## Nid1 (Nidogen-1), Rattus norvegicus

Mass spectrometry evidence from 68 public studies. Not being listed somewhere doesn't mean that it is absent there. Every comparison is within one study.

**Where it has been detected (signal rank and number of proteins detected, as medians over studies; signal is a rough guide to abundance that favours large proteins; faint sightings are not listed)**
  trigeminal ganglion: rank 78 of 4800 (1 study)
  neurointermediate lobe of pituitary: rank 240 of 7400 (2 studies, 200 to 280)
  lung: rank 250 of 5100 (3 studies, 220 to 1700)
  left atrium: rank 290 of 5600 (1 study)
  bone marrow mesenchymal stromal cells: rank 340 of 7300 (1 study)
  right atrium: rank 310 of 5700 (1 study)
  left ventricle: rank 320 of 5400 (1 study)
  heart left ventricle: rank 290 of 3300 (5 studies, 200 to 530)
  cochlea: rank 230 of 2000 (1 study)
  prostate: rank 320 of 3900 (1 study)
  colon: rank 230 of 1800 (1 study)
  submandibular gland: rank 460 of 4700 (1 study)
  right ventricle: rank 400 of 3200 (2 studies, 300 to 500)
  skeletal muscle: rank 390 of 2600 (2 studies, 340 to 430)
  glomerulus: rank 620 of 6200 (1 study)
  cerebrospinal fluid: rank 220 of 730 (2 studies, 140 to 300)
  urine: rank 350 of 1900 (1 study)
  heart: rank 370 of 2100 (12 studies, middle half 240 to 480)
  tibialis anterior muscle: rank 240 of 640 (1 study)
  muscle: rank 380 of 1400 (1 study)
  ovary: rank 500 of 2400 (1 study)
  kidney: rank 680 of 4000 (6 studies, 460 to 1100)
  plantaris muscle: rank 440 of 1100 (1 study)
  heart ventricle: rank 760 of 2100 (1 study)
  medial amygdala: rank 1100 of 4500 (1 study)
  cardiac fibroblasts: rank 900 of 2800 (1 study)
  testis: rank 1000 of 3000 (4 studies, 950 to 1200)
  cardiomyocyte-neuron co-culture: rank 1100 of 2500 (1 study)
  cardiomyocytes: rank 1400 of 4200 (2 studies, 1200 to 1700)
  hippocampus: rank 1700 of 5000 (6 studies, 1300 to 3700)
  atrial cardiomyocytes: rank 1700 of 4400 (1 study)
  spleen: rank 1300 of 2600 (1 study)
  liver: rank 1800 of 3600 (2 studies, 1400 to 2200)
  cerebral cortex: rank 1900 of 3900 (1 study)
  primitive heart tube: rank 2900 of 7100 (1 study)
  brain: rank 1800 of 2800 (4 studies, 1400 to 2000)
  cerebellar white matter: rank 2600 of 4900 (1 study)
  cerebellum molecular layer: rank 2700 of 5100 (1 study)
  spinal cord: rank 3000 of 6200 (3 studies, 2200 to 3100)
  nucleus accumbens: rank 3000 of 5900 (2 studies, 2400 to 3600)
  medial prefrontal cortex: rank 2700 of 4500 (1 study)
  Sertoli cells: rank 2700 of 4400 (1 study)
  frontal cortex: rank 3400 of 6700 (1 study)
  heart primordium: rank 4900 of 7200 (1 study)

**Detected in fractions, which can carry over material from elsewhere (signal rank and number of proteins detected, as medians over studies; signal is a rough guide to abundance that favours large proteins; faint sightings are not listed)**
  neonatal ventricular myocytes, culture medium: rank 66 of 620 (1 study)
  juxtamedullary renal cortex, depleted of abundant proteins: rank 330 of 1500 (1 study)
  right ventricle, mitochondria: rank 490 of 2500 (1 study)
  outer renal cortex, depleted of abundant proteins: rank 390 of 1500 (1 study)
  L6 myoblasts, membranes: rank 1800 of 6200 (1 study)

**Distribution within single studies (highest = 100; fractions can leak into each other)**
  heart 100, lung 66, skeletal muscle 38, kidney 34, down to brain 5
  lung 100, skeletal muscle 74, kidney 59, testis 19

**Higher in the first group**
  NHE6 knockout vs wild type — hippocampus of 8.5-month-old male rats — 1.3x (n=7)
  Tbx18 transduction vs GFP transduction — neonatal rat ventricular myocytes in culture — 1.4x (n=5)
  3D spheroid culture vs 2D monolayer culture — primary cells from DMBA-induced mammary tumours of female Wistar rats, expanded in culture — 2.1x (n=5)

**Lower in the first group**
  angiotumoroid (tumor cells plus microvascular fragments) vs microvascular fragment spheroid — angiotumoroids of primary rat breast tumor cells co-cultured with adipose-derived microvascular fragments in low-attachment culture vs spheroids of rat adipose-derived microvascular fragments grown in low-attachment culture — quantified only in MVF spheroid (n=4)

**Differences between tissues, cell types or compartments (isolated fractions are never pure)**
  brain vs liver — Rattus norvegicus — quantified only in brain (n=3)
  cardiac fibroblasts vs cardiomyocytes — Rattus norvegicus — 3x higher (n=3)
  defect callus with scaffold vs contralateral bone, non-diabetic rats, 21 days — femoral bone tissue of rats — 1.6x higher (n=4)
  defect callus with scaffold vs contralateral bone, diabetic rats, 21 days — femoral bone tissue of rats — 1.4x higher (n=4)
  kidney vs liver — Rattus norvegicus — quantified only in kidney (n=3)
  tubules vs glomeruli, after ex vivo perifusion — Rattus norvegicus — 79x lower (n=3)
  lung vs kidney — Rattus norvegicus — 1.6x higher (n=4)
  skeletal muscle vs liver, both fresh frozen — Rattus norvegicus — quantified only in muscle frozen (n=4)
  skeletal muscle vs heart — Rattus norvegicus — 2.2x lower (n=8, technical repeats)
  testis vs liver, both fresh frozen — Rattus norvegicus — quantified only in testis frozen (n=4)
  testis vs kidney — Rattus norvegicus — 3x lower (n=4)